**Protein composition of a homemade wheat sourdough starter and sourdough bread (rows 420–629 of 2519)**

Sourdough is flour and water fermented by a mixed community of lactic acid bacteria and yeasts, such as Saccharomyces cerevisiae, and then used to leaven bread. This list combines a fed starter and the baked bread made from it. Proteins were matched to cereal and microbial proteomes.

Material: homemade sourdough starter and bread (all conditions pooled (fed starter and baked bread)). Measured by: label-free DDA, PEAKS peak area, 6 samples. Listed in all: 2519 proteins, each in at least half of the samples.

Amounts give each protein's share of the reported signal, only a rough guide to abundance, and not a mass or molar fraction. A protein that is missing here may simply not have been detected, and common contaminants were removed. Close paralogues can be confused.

- CFC21_021810 – 60S ribosomal protein L22 from Triticum aestivum — 88 ppm
- CAMPLR22A2D_LOCUS2138 – Uncharacterized protein from Triticum aestivum — 88 ppm
- TDEL0G02000 – Ribosomal protein L22 from Torulaspora delbrueckii — 88 ppm
- TDEL0A05100 – 40S ribosomal protein S6 from Torulaspora delbrueckii — 88 ppm
- CFC21_005988 – Ubiquitin-like domain-containing protein from Triticum aestivum — 87 ppm
- CFC21_074379 – 40S ribosomal protein S26 from Triticum aestivum — 87 ppm
- CFC21_034931 – Isocitrate dehydrogenase from Triticum aestivum — 87 ppm
- SSE1 – Heat shock protein homolog SSE1 from Saccharomyces cerevisiae — 86 ppm
- LOC123453039 – Predicted protein from Hordeum vulgare — 86 ppm
- A0A3B6LY08 – Water stress and hypersensitive response domain-containing protein from Triticum aestivum — 86 ppm
- A0A3B6R6K3 – BAG domain-containing protein from Triticum aestivum — 86 ppm
- LOC123439206 – Nucleoside diphosphate kinase from Hordeum vulgare — 86 ppm, detected in 4 of 6
- LOC123452312 – Alpha-1 4 glucan phosphorylase from Hordeum vulgare — 85 ppm
- LOC123426659 – Uncharacterized protein from Hordeum vulgare — 85 ppm
- LOC123452742 – Predicted protein from Hordeum vulgare — 85 ppm, detected in 3 of 6
- LOC123452741 – H15 domain-containing protein from Hordeum vulgare — 85 ppm
- CFC21_006360 – Ribosomal protein L17 from Triticum aestivum — 84 ppm
- RPL24A – Large ribosomal subunit protein eL24A from Saccharomyces cerevisiae — 84 ppm
- LOC123098263 – Mitochondrial processing peptidase beta subunit from Triticum aestivum — 84 ppm
- CFC21_080090 – H15 domain-containing protein from Triticum aestivum — 84 ppm
- RPS16A – Small ribosomal subunit protein uS9A from Saccharomyces cerevisiae — 84 ppm
- SOD1 – Superoxide dismutase [Cu-Zn] from Saccharomyces cerevisiae — 83 ppm, detected in 4 of 6
- CFC21_014285 – C2H2-type domain-containing protein from Triticum aestivum — 83 ppm
- RPS2 – Small ribosomal subunit protein uS5 from Saccharomyces cerevisiae — 83 ppm
- CFC21_104751 – Bifunctional inhibitor/plant lipid transfer protein/seed storage helical domain-containing protein from Triticum aestivum — 83 ppm
- FD33_GL000016 – CSD domain-containing protein from Companilactobacillus paralimentarius — 83 ppm, detected in 4 of 6
- LOC123182954 – ATP synthase subunit beta from Triticum aestivum — 83 ppm
- CFC21_016776 – Thioredoxin from Triticum aestivum — 82 ppm
- WICANDRAFT_28902 – Small ribosomal subunit protein uS15 N-terminal domain-containing protein from Wickerhamomyces anomalus — 82 ppm
- LOC123426156 – Thioredoxin from Hordeum vulgare — 82 ppm
- LOC123181466 – Uncharacterized protein from Triticum aestivum — 82 ppm
- LOC123442689 – Triosephosphate isomerase cytosolic from Hordeum vulgare — 81 ppm, detected in 5 of 6
- rpsJ – Small ribosomal subunit protein uS10 from Lactiplantibacillus plantarum — 81 ppm
- CFC21_053723 – Zeamatin-like protein from Triticum aestivum — 81 ppm
- TDEL0A05340 – Heat shock protein homolog SSE1 from Torulaspora delbrueckii — 80 ppm
- CFC21_083739 – Small ribosomal subunit protein uS17 N-terminal domain-containing protein from Triticum aestivum — 79 ppm
- EM – Em protein from Triticum aestivum — 78 ppm
- RPS22B – Small ribosomal subunit protein uS8B from Saccharomyces cerevisiae — 78 ppm
- A0A3B5Y2K5 – 60S ribosomal protein L36 from Triticum aestivum — 78 ppm
- CFC21_049564 – Knottin scorpion toxin-like domain-containing protein from Triticum aestivum — 78 ppm
- CFC21_036826 – 40S ribosomal protein S23 from Triticum aestivum — 78 ppm
- AO440_004116 – Heat shock protein-like protein SSE1 from Candida glabrata — 78 ppm, detected in 5 of 6
- RPS13 – Ribosomal 40S subunit protein S13 from Maudiozyma exigua — 78 ppm
- LOC123426241 – Dihydrolipoyl dehydrogenase from Hordeum vulgare — 77 ppm
- AO440_003450 – 40S ribosomal protein S22 from Candida glabrata — 77 ppm
- UES – Bowman-Birk serine protease inhibitors family domain-containing protein from Triticum aestivum — 77 ppm
- TDEL0E03690 – Phosphoglycerate mutase from Torulaspora delbrueckii — 77 ppm
- CFC21_074040 – Eukaryotic translation initiation factor 3 subunit B from Triticum aestivum — 77 ppm
- CFC21_055122 – Acid phosphatase from Triticum aestivum — 77 ppm
- RPL21B – Large ribosomal subunit protein eL21B from Saccharomyces cerevisiae — 77 ppm
- CFC21_094390 – Aldehyde dehydrogenase domain-containing protein from Triticum aestivum — 76 ppm
- A0A3B5Y5J8 – Guanine nucleotide-binding protein subunit beta-like protein A from Triticum aestivum — 76 ppm
- RPL3 – Ribosomal protein L3 from Triticum aestivum — 76 ppm
- CAMPLR22A2D_LOCUS3277 – 14-3-3 domain-containing protein from Triticum aestivum — 75 ppm
- RPS20 – Small ribosomal subunit protein uS10 from Saccharomyces cerevisiae — 75 ppm
- ENO1 – phosphopyruvate hydratase from Maudiozyma exigua — 75 ppm, detected in 5 of 6
- SSE2 – Heat shock protein homolog SSE2 from Saccharomyces cerevisiae — 75 ppm
- RPL14A – Large ribosomal subunit protein eL14A from Saccharomyces cerevisiae — 74 ppm
- TDEL0G03160 – 40S ribosomal protein S16 from Torulaspora delbrueckii — 74 ppm
- CFC21_006200 – Uncharacterized protein from Triticum aestivum — 74 ppm
- PGI1 – Glucose-6-phosphate isomerase from Maudiozyma exigua — 73 ppm
- A0A3B5Y1K8 – Peptidase M24 domain-containing protein from Triticum aestivum — 73 ppm
- RPL25 – Large ribosomal subunit protein uL23 from Saccharomyces cerevisiae — 73 ppm
- RPS15 – Small ribosomal subunit protein uS19 from Saccharomyces cerevisiae — 73 ppm
- CFC21_029526 – Thioredoxin from Triticum aestivum — 72 ppm
- LOC123123225 – Eukaryotic translation initiation factor 3 subunit B from Triticum aestivum — 72 ppm
- CFC21_100449 – 60S ribosomal protein L27 from Triticum aestivum — 72 ppm
- LOC123410516 – Bifunctional inhibitor/plant lipid transfer protein/seed storage helical domain-containing protein from Hordeum vulgare — 71 ppm
- A0A3B5Y2W1 – Uncharacterized protein from Triticum aestivum — 71 ppm
- RPS9A – Small ribosomal subunit protein uS4A from Saccharomyces cerevisiae — 71 ppm
- CFC21_052746 – Non-specific lipid-transfer protein from Triticum aestivum — 71 ppm
- LOC123427989 – Uncharacterized protein from Hordeum vulgare — 71 ppm
- CFC21_106900 – Acid phosphatase from Triticum aestivum — 71 ppm
- AO440_005507 – 60S ribosomal protein L19-B from Candida glabrata — 71 ppm
- CFC21_083678 – Succinate--CoA ligase from Triticum aestivum — 71 ppm
- RPS5 – Small ribosomal subunit protein uS7 from Saccharomyces cerevisiae — 71 ppm
- CFC21_050980 – Uncharacterized protein from Triticum aestivum — 70 ppm
- LOC123426924 – 14-3-3 domain-containing protein from Hordeum vulgare — 70 ppm
- RPS19B – Small ribosomal subunit protein eS19B from Saccharomyces cerevisiae — 70 ppm
- CFC21_100639 – Secreted protein from Triticum aestivum — 70 ppm
- CFC21_057731 – Uncharacterized protein from Triticum aestivum — 69 ppm
- PFP-ALPHA – Pyrophosphate--fructose 6-phosphate 1-phosphotransferase subunit alpha from Triticum aestivum — 69 ppm
- CFC21_015905 – GOLD domain-containing protein from Triticum aestivum — 68 ppm
- LOC123426551 – HMA domain-containing protein from Hordeum vulgare — 68 ppm
- TDEL0B04310 – Small ribosomal subunit protein uS15 N-terminal domain-containing protein from Torulaspora delbrueckii — 67 ppm
- LOC123442615 – 14-3-3 domain-containing protein from Hordeum vulgare — 67 ppm
- A0A3B6MQZ0 – Proton pump-interactor 1 from Triticum aestivum — 67 ppm
- AO440_001523 – 60S acidic ribosomal protein P0 from Candida glabrata — 67 ppm
- AO440_000591 – non-chaperonin molecular chaperone ATPase from Candida glabrata — 66 ppm
- LOC123449378 – Predicted protein from Hordeum vulgare — 66 ppm
- AO440_001397 – 40S ribosomal protein S2 from Candida glabrata — 66 ppm
- AO440_002252 – Triosephosphate isomerase from Candida glabrata — 66 ppm
- CFC21_031017 – Glutamate dehydrogenase from Triticum aestivum — 66 ppm
- LOC123427402 – Glutamate dehydrogenase from Hordeum vulgare — 66 ppm
- CFC21_063328 – Glycosyltransferase 61 catalytic domain-containing protein from Triticum aestivum — 66 ppm
- CFC21_111868 – Glycosyl hydrolase family 13 catalytic domain-containing protein from Triticum aestivum — 66 ppm
- LOC123071217 – Nucleoplasmin-like domain-containing protein from Triticum aestivum — 66 ppm
- CFC21_013850 – Aspartic proteinase from Triticum aestivum — 66 ppm
- RPS12 – Small ribosomal subunit protein eS12 from Saccharomyces cerevisiae — 65 ppm
- AGP-S – Glucose-1-phosphate adenylyltransferase small subunit, chloroplastic/amyloplastic from Triticum aestivum — 65 ppm, detected in 5 of 6
- P40621 – HMG1/2-like protein from Triticum aestivum — 65 ppm
- LOC123442236 – argininosuccinate synthase from Hordeum vulgare — 65 ppm
- LOC123102745 – Uncharacterized protein from Triticum aestivum — 65 ppm
- pgk – Phosphoglycerate kinase from Fructilactobacillus sanfranciscensis — 65 ppm
- ILV5 – Ketol-acid reductoisomerase, mitochondrial from Saccharomyces cerevisiae — 64 ppm
- CFC21_073775 – Inosine-5'-monophosphate dehydrogenase from Triticum aestivum — 64 ppm
- A0A3B6PR10 – ADP/ATP translocase from Triticum aestivum — 64 ppm
- WICANDRAFT_89374 – 60S acidic ribosomal protein P0 from Wickerhamomyces anomalus — 64 ppm
- CFC21_015561 – Superoxide dismutase from Triticum aestivum — 64 ppm
- AO440_003565 – 60S ribosomal protein L20 from Candida glabrata — 63 ppm, detected in 5 of 6
- LOC123052367 – Serine hydroxymethyltransferase from Triticum aestivum — 63 ppm
- CFC21_053114 – 40S ribosomal protein S27 from Triticum aestivum — 63 ppm
- CFC21_023198 – Thioredoxin domain-containing protein from Triticum aestivum — 63 ppm
- CFC21_098384 – 60S ribosomal protein L27 from Triticum aestivum — 62 ppm
- CFC21_062819 – Small ribosomal subunit protein uS17 N-terminal domain-containing protein from Triticum aestivum — 62 ppm
- LOC123401926 – Predicted protein from Hordeum vulgare — 62 ppm
- CFC21_036773 – Serpin domain-containing protein from Triticum aestivum — 62 ppm
- TDEL0H02600 – Large ribosomal subunit protein uL2 C-terminal domain-containing protein from Torulaspora delbrueckii — 62 ppm
- LOC123441119 – Barwin domain-containing protein from Hordeum vulgare — 61 ppm
- AO440_001871 – Glyceraldehyde-3-phosphate dehydrogenase from Candida glabrata — 61 ppm, detected in 4 of 6
- YEF3 – Elongation factor 3A from Saccharomyces cerevisiae — 61 ppm
- LOC123439336 – Serine hydroxymethyltransferase from Hordeum vulgare — 61 ppm
- SBE2a – 1 4-alpha-glucan branching enzyme from Hordeum vulgare — 60 ppm
- CFC21_040947 – Importin subunit alpha from Triticum aestivum — 60 ppm
- CFC21_073490 – ATP synthase subunit alpha from Triticum aestivum — 60 ppm
- CFC21_034059 – Translocon-associated protein subunit beta from Triticum aestivum — 60 ppm
- RPL2A_2 – 60S ribosomal protein L2A from Maudiozyma exigua — 60 ppm
- CAMPLR22A2D_LOCUS3635 – Isocitrate dehydrogenase from Triticum aestivum — 60 ppm
- RPL17_2 – 60S ribosomal protein L17 from Maudiozyma exigua — 59 ppm
- A0A3B5Z0A0 – Uncharacterized protein from Triticum aestivum — 59 ppm
- RPL35B – Large ribosomal subunit protein uL29B from Saccharomyces cerevisiae — 59 ppm
- CFC21_020295 – Knottin scorpion toxin-like domain-containing protein from Triticum aestivum — 59 ppm
- CFC21_069600 – Thaumatin-like protein from Triticum aestivum — 59 ppm, detected in 4 of 6
- RPS4B – Small ribosomal subunit protein eS4B from Saccharomyces cerevisiae — 59 ppm
- CFC21_109353 – Superoxide dismutase from Triticum aestivum — 58 ppm
- Sod1 – Superoxide dismutase from Hordeum vulgare — 58 ppm
- CFC21_052816 – Alcohol dehydrogenase 1 from Triticum aestivum — 58 ppm, detected in 5 of 6
- TDEL0B02990 – Glucose-6-phosphate isomerase from Torulaspora delbrueckii — 58 ppm
- LOC123401334 – Succinate--CoA ligase from Hordeum vulgare — 57 ppm
- CFC21_061390 – GH18 domain-containing protein from Triticum aestivum — 57 ppm
- A0A3B5YZG7 – Uncharacterized protein from Triticum aestivum — 57 ppm
- CAMPLR22A2D_LOCUS4199 – Uncharacterized protein from Triticum aestivum — 57 ppm
- LOC123443428 – NAD(P)H dehydrogenase (quinone) from Hordeum vulgare — 57 ppm
- tuf – Elongation factor Tu from Companilactobacillus paralimentarius — 57 ppm
- RPS18A_3 – Ribosomal 40S subunit protein S18A from Maudiozyma exigua — 57 ppm
- CFC21_064796 – Starch synthase chloroplastic/amyloplastic from Triticum aestivum — 57 ppm
- LOC123424819 – Superoxide dismutase from Hordeum vulgare — 57 ppm
- CAMPLR22A2D_LOCUS1134 – Cysteine proteinase inhibitor from Triticum aestivum — 57 ppm
- AO440_002280 – Ribosomal protein from Candida glabrata — 56 ppm
- RPL1B – Large ribosomal subunit protein uL1B from Saccharomyces cerevisiae — 56 ppm
- RPS1B – Small ribosomal subunit protein eS1B from Saccharomyces cerevisiae — 56 ppm
- CFC21_099240 – Dolichyl-diphosphooligosaccharide--protein glycosyltransferase 48 kDa subunit from Triticum aestivum — 56 ppm
- TDEL0H04400 – 40S ribosomal protein S12 from Torulaspora delbrueckii — 56 ppm
- AO440_001527 – 60S ribosomal protein L26-B from Candida glabrata — 56 ppm
- CFC21_046238 – Uncharacterized protein from Triticum aestivum — 56 ppm
- RPL9B – Large ribosomal subunit protein uL6B from Saccharomyces cerevisiae — 56 ppm
- LOC123395040 – Predicted protein from Hordeum vulgare — 56 ppm
- rpsJ – Small ribosomal subunit protein uS10 from Companilactobacillus paralimentarius — 55 ppm
- rps20 – Ribosomal protein S20 from Triticum aestivum — 55 ppm
- CFC21_019927 – Calreticulin from Triticum aestivum — 55 ppm
- AO440_001097 – Phosphoglycerate mutase from Candida glabrata — 55 ppm
- LOC123044829 – Chaperonin CPN60-2 mitochondrial from Triticum aestivum — 55 ppm
- CFC21_077685 – H15 domain-containing protein from Triticum aestivum — 55 ppm
- CFC21_077565 – Trehalose 6-phosphate phosphatase from Triticum aestivum — 55 ppm
- LOC123068904 – Uncharacterized protein from Triticum aestivum — 55 ppm
- CFC21_069590 – Thaumatin-like protein from Triticum aestivum — 54 ppm
- RPS9_4 – 40S ribosomal protein S9 from Maudiozyma exigua — 54 ppm
- RPL18A – Large ribosomal subunit protein eL18A from Saccharomyces cerevisiae — 54 ppm
- TIF1 – ATP-dependent RNA helicase eIF4A from Maudiozyma exigua — 53 ppm
- CFC21_080874 – Prohibitin from Triticum aestivum — 53 ppm
- CFC21_108261 – SHSP domain-containing protein from Triticum aestivum — 53 ppm
- CFC21_051863 – L-ascorbate peroxidase from Triticum aestivum — 53 ppm
- CFC21_097162 – Fasciclin-like protein FLA31 from Triticum aestivum — 53 ppm
- LOC123452510 – Inosine-5'-monophosphate dehydrogenase from Hordeum vulgare — 53 ppm
- A0A3B6MLJ4 – ATP synthase subunit alpha mitochondrial from Triticum aestivum — 52 ppm
- CAGL0E02013g – 60S ribosomal protein L18-B from Candida glabrata — 52 ppm
- EFT1_1 – Elongation factor 2 from Maudiozyma exigua — 52 ppm
- AO440_001480 – 40S ribosomal protein S4 from Candida glabrata — 52 ppm
- RPL19A_1 – Ribosomal protein L19 from Maudiozyma exigua — 52 ppm
- LOC123424748 – UDP-glucuronate decarboxylase from Hordeum vulgare — 52 ppm
- A0A8I6Y493 – Bifunctional inhibitor/plant lipid transfer protein/seed storage helical domain-containing protein from Hordeum vulgare — 52 ppm
- CFC21_058101 – SHSP domain-containing protein from Triticum aestivum — 52 ppm
- LOC123442902 – Mitochondrial-processing peptidase subunit alpha from Hordeum vulgare — 52 ppm
- LOC123449611 – Proteasome subunit alpha type from Hordeum vulgare — 51 ppm
- AO440_001780 – 40S ribosomal protein S18-B from Candida glabrata — 51 ppm
- RPS24A – Small ribosomal subunit protein eS24A from Saccharomyces cerevisiae — 51 ppm
- CFC21_040237 – SHSP domain-containing protein from Triticum aestivum — 51 ppm
- AO440_003211 – 60S ribosomal protein L28 from Candida glabrata — 51 ppm
- CFC21_098279 – Enoyl reductase (ER) domain-containing protein from Triticum aestivum — 51 ppm
- AO440_002522 – ATP-dependent RNA helicase eIF4A from Candida glabrata — 50 ppm
- CFC21_038625 – 40S ribosomal protein S28 from Triticum aestivum — 50 ppm
- CFC21_005052 – Subtilisin-chymotrypsin inhibitor-2A from Triticum aestivum — 50 ppm, detected in 5 of 6
- LOC123407391 – BAG domain-containing protein from Hordeum vulgare — 50 ppm
- LOC123040796 – Heat shock 70 kDa protein 14 from Triticum aestivum — 50 ppm
- LOC123189008 – 60S ribosomal protein L35 from Triticum aestivum — 50 ppm
- LOC123395014 – Prohibitin from Hordeum vulgare — 50 ppm
- CFC21_091260 – Uncharacterized protein from Triticum aestivum — 50 ppm
- LOC123395402 – Predicted protein from Hordeum vulgare — 50 ppm
- CFC21_058947 – Small ribosomal subunit protein uS2 from Triticum aestivum — 49 ppm
- LOC123129019 – RanBD1 domain-containing protein from Triticum aestivum — 49 ppm
- LOC123430302 – Predicted protein from Hordeum vulgare — 49 ppm
- RPL28 – 60S ribosomal protein L28 from Maudiozyma exigua — 49 ppm
- TDEL0B03980 – Large ribosomal subunit protein uL15/eL18 domain-containing protein from Torulaspora delbrueckii — 49 ppm
- LOC123131878 – Eukaryotic translation initiation factor 3 subunit J from Triticum aestivum — 49 ppm
- RPL11B – Large ribosomal subunit protein uL5B from Saccharomyces cerevisiae — 49 ppm
- RPL5 – Large ribosomal subunit protein uL18 from Saccharomyces cerevisiae — 49 ppm
- AO440_000469 – Superoxide dismutase from Candida glabrata — 49 ppm, detected in 4 of 6
- ATP1 – ATP synthase subunit alpha, mitochondrial from Saccharomyces cerevisiae — 49 ppm
- CFC21_087171 – Calnexin from Triticum aestivum — 49 ppm
- CFC21_094158 – Salt-induced YSK2 dehydrin 3 from Triticum aestivum — 49 ppm, detected in 4 of 6